VMA6 V-type proton ATPase subunit in Candida albicans

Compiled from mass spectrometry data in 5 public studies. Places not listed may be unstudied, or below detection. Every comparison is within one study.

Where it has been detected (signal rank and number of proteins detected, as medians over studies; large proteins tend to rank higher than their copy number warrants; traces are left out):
- cultured cells [rank 1200 of 3600 (3 studies, 1200 to 1400)]
- bone marrow-derived macrophages (Mus musculus with Candida albicans) [rank 2900 of 9300 (1 study)]

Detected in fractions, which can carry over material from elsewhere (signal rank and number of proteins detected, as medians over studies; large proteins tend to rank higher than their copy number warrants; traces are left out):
- cultured cells, mitochondria [rank 190 of 2000 (1 study)]